# Ces2g, Carboxylic ester hydrolase in Mus musculus

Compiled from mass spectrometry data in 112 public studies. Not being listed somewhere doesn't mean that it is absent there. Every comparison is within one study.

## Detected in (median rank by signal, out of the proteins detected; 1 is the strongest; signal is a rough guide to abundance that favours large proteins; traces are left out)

  preCFU-E bone marrow progenitors; no. 190 of 4400 (1 study)
  gonadal white adipocytes; no. 340 of 7600 (1 study)
  liver endothelial cells; no. 390 of 4100 (1 study)
  preMegE bone marrow progenitors; no. 490 of 4200 (1 study)
  intestine; no. 570 of 4500 (3 studies, 490 to 1800)
  glomerular endothelial cells; no. 540 of 4000 (1 study)
  Ba/F3 cells; no. 630 of 4900 (3 studies, 490 to 650)
  stomach; no. 820 of 7700 (3 studies, 750 to 1300)
  liver sinusoidal endothelial cells; no. 780 of 6500 (1 study)
  forepaw; no. 700 of 3500 (1 study)
  aorta; no. 790 of 4400 (3 studies, 740 to 1200)
  back skin; no. 760 of 3600 (1 study)
  small intestine; no. 960 of 5200 (1 study)
  spleen; no. 1200 of 7500 (5 studies, 630 to 3100)
  reprogrammed hepatocytes; no. 850 of 3800 (1 study)
  bone marrow; no. 920 of 4400 (4 studies, 470 to 1200)
  thoracic aorta; no. 1300 of 7900 (1 study)
  reticulocytes; no. 670 of 2000 (1 study)
  lineage-negative bone marrow cells; no. 990 of 4000 (1 study)
  liver; no. 1100 of 4800 (45 studies, middle half 800 to 1400)
  large intestine; no. 1400 of 7300 (1 study)
  lung fibroblasts; no. 1500 of 7100 (1 study)
  adipose tissue; no. 1500 of 6500 (1 study)
  femur; no. 1500 of 6200 (1 study)
  pelvis; no. 1600 of 6100 (1 study)
  hepatoma cells; no. 1900 of 8600 (1 study)
  forearm bone; no. 1700 of 6400 (1 study)
  skin fibroblasts; no. 1600 of 5400 (1 study)
  podocytes; no. 1900 of 7400 (1 study)
  lung; no. 1800 of 6300 (10 studies, middle half 1600 to 2600)
  hepatocytes; no. 2000 of 7100 (2 studies, 930 to 3000)
  pancreas; no. 2200 of 7900 (1 study)
  intestinal crypts; no. 1600 of 4100 (1 study)
  subcutaneous white adipose tissue; no. 2000 of 6100 (1 study)
  testis; no. 2600 of 8900 (2 studies, 1400 to 3700)
  calvaria; no. 1900 of 4600 (1 study)
  intestinal epithelial cells; no. 2400 of 7300 (1 study)
  blood myeloid cells; no. 2300 of 6000 (1 study)
  distal colon; no. 2300 of 6000 (1 study)
  gonadal adipose tissue; no. 2500 of 6400 (1 study)
  skin; no. 2300 of 5500 (2 studies, 1500 to 3100)
  right atrium; no. 2400 of 5500 (1 study)
  kidney glomerulus; no. 3000 of 8800 (1 study)
  left atrium; no. 2600 of 5500 (1 study)
  kidney tubules; no. 2900 of 6600 (1 study)
  glomerulus; no. 3200 of 7400 (2 studies, 880 to 5400)
  glomeruli; no. 4000 of 9700 (1 study)
  colon; no. 3000 of 4800 (3 studies, 2200 to 4600)
  brain endothelial cells; no. 3700 of 7200 (1 study)
  brown adipose tissue; no. 3200 of 5300 (1 study)
  cardiomyocytes; no. 3300 of 5500 (1 study)
  CD8+ T cells; no. 3700 of 6500 (1 study)
  heart; no. 3600 of 5900 (3 studies, 3200 to 4500)
  NIH-3T3 cells; no. 4000 of 6800 (1 study)
  kidney; no. 4500 of 7900 (3 studies, 1500 to 5400)
  heart left ventricle; no. 3600 of 5100 (1 study)
  CD4+ T cells; no. 4300 of 7100 (4 studies, 3100 to 4600)
  proximal colon; no. 4000 of 5900 (1 study)
  thymus; no. 5400 of 8000 (1 study)
  brain; no. 6300 of 11000 (1 study)
  fibroblasts; no. 5600 of 7900 (1 study)

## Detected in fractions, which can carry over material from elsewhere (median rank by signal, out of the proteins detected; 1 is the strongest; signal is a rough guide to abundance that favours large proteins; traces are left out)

  primary hepatocytes, insoluble fraction; no. 440 of 2200 (1 study)
  gonadal white adipocytes, culture medium; no. 1100 of 6900 (1 study)
  mesothelial cells, membranes; no. 1100 of 6000 (1 study)
  intestinal organoids, mitochondria; no. 770 of 2700 (1 study)

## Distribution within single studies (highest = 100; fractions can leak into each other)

  right atrium 100, left atrium 91, right ventricle 19, left ventricle 12
  glomerular endothelial cells 100, mesangial cells 6, podocytes 6
  liver 100, kidney 8, brain 3
  liver 100, kidney 32, brain 14
  bone marrow 100, stomach 75, spleen 69, liver 63, down to heart 10

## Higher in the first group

  4 weeks vs 1 week of age — kidney of C57BL/6J mice — 2.5-fold (n=10)
  CDAHFD vs regular chow — liver of mice — 1.5-fold (n=6)
  4 weeks vs 1 week of age — liver of C57BL/6J mice — 3.1-fold (n=10)
  Maea conditional knockout (Vav1-Cre) vs wild type — sorted blood reticulocytes of mice — 1.3-fold (n=2)
  smooth muscle-specific LRP1 knockout vs wild type — superior mesenteric artery of 14-week-old mice — quantified only in LRP1 knockout (n=4)

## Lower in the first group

  high-fat diet vs regular chow diet, 6 months — aorta of Ldlr-deficient mice — 1.6-fold (n=4)
  wild-type Citrobacter rodentium infection vs uninfected — intestinal epithelial cells isolated from the colon of mice — 1.8-fold (n=2)
  hepatocyte Tsc1 knockout with RagA GTP vs wild type — livers of adult female mice after 24 h fasting — 1.4-fold (n=4)
  450 mOsm/l medium vs 350 mOsm/l control, both at 37 °C — quiescent primary lung fibroblasts from mice, grown to confluence in culture — 1.4-fold (n=2)
  old vs young — back skin of mice — 2-fold (n=4)
  4 weeks vs 1 week of age — spleen of C57BL/6J mice — 2.4-fold (n=10)
  8 weeks vs 4 weeks of age — spleen of C57BL/6J mice — 4.6-fold (n=10)

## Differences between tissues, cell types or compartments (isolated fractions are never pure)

  kidney vs brain — Mus musculus — 2.2-fold higher (n=2)
  left atrium vs left ventricle — heart tissue of mice — 7.6-fold higher (n=3)
  liver vs brain — Mus musculus — 35-fold higher (n=2)
  pericentric heterochromatin vs whole nuclei, liver — Mus musculus liver — quantified only in liver nuclei (n=3)
  liver vs brain — Mus musculus — 6.9-fold higher (n=2)
  mesangial cells vs endothelial cells — Mus musculus — 15-fold lower (n=5)
  podocytes vs endothelial cells — Mus musculus — 17-fold lower (n=5)
  preCFU-E vs preMegE, both wild type — Mus musculus — 2.9-fold higher (n=3)
  right atrium vs right ventricle — heart tissue of mice — 5.2-fold higher (n=3)